== AKR1B1, aldose reductase in Macaca mulatta [G7MME8] ==

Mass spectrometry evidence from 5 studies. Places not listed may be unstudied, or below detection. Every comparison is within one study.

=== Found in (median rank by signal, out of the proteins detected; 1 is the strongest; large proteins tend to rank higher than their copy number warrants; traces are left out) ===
* adrenal gland | no. 47 of 7100 (1 study)
* ovary | no. 100 of 4400 (1 study)
* seminal plasma | no. 68 of 1600 (1 study)
* pituitary gland | no. 140 of 7200 (1 study)
* fallopian tube | no. 170 of 6400 (1 study)
* spleen | no. 180 of 6400 (1 study)
* heart | no. 140 of 3300 (1 study)
* uterus | no. 190 of 4800 (1 study)
* duodenum | no. 220 of 5900 (1 study)
* stomach | no. 280 of 6600 (1 study)
* kidney | no. 320 of 5900 (1 study)
* thymus | no. 360 of 6800 (1 study)
* lung | no. 400 of 6200 (1 study)
* femoral artery | no. 310 of 3500 (1 study)
* cecum | no. 470 of 6500 (1 study)
* hypothalamus | no. 460 of 6100 (1 study)
* aortic arch | no. 430 of 4800 (1 study)
* supramarginal gyrus | no. 520 of 6200 (1 study)
* skeletal muscle | no. 320 of 2000 (1 study)
* dorsolateral prefrontal cortex | no. 240 of 1100 (1 study)
* carotid artery | no. 490 of 4500 (1 study)
* thyroid gland | no. 550 of 5000 (1 study)
* frontal pole | no. 610 of 6000 (1 study)
* ileocecum | no. 600 of 5300 (1 study)
* hippocampus | no. 650 of 5800 (1 study)
* superior temporal gyrus | no. 710 of 6000 (1 study)
* femoral vein | no. 550 of 3300 (1 study)
* facial skin | no. 590 of 3400 (1 study)
* pancreas | no. 760 of 5300 (1 study)
* skin of back | no. 790 of 5300 (1 study)
* primary visual cortex | no. 400 of 1200 (1 study)
* entorhinal cortex | no. 420 of 1300 (1 study)
* liver | no. 1100 of 4900 (1 study)

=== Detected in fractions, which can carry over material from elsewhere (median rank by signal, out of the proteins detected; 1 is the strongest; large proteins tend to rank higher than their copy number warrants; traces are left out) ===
* amniotic fluid, depleted of abundant proteins | no. 280 of 1300 (1 study)

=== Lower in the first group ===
* water-insoluble vs water-soluble fraction, young, in lens nucleus of female rhesus macaques: 7-fold (n=4)
* elderly (23-27 years) vs juvenile (3 years), in ovary of female rhesus macaques: 3.3-fold (n=4)